== Danio rerio srp72 Signal recognition particle subunit SRP72 ==

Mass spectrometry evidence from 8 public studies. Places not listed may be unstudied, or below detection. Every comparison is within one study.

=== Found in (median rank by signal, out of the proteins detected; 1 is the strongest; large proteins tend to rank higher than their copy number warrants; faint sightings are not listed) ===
liver  no. 790 of 5200 (1 study)
gastrointestinal tract  no. 530 of 1700 (1 study)
sperm  no. 1400 of 4700 (1 study)
embryo  no. 2100 of 7700 (1 study)
larva  no. 2100 of 6000 (1 study)
atrium  no. 2100 of 5300 (1 study)
ventricle  no. 2100 of 5000 (1 study)
larval trunk  no. 2600 of 5700 (1 study)
eye  no. 1900 of 2700 (1 study)